Enterococcus faecalis nfo – Probable endonuclease 4

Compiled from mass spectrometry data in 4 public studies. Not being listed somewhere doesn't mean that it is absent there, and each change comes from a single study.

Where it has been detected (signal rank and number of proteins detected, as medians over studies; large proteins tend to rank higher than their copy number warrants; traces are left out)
* biofilm (Proteus mirabilis with Enterococcus faecalis)	no. 1100 of 5000 (1 study)
* cultured cells	no. 680 of 1700 (2 studies, 350 to 1000)
* biofilm (Proteus mirabilis with Escherichia coli with Enterococcus faecalis)	no. 1300 of 5700 (1 study)

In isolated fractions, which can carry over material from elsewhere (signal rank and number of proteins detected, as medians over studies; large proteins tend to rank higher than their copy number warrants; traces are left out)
* cultured cells, soluble fraction	no. 430 of 1500 (1 study)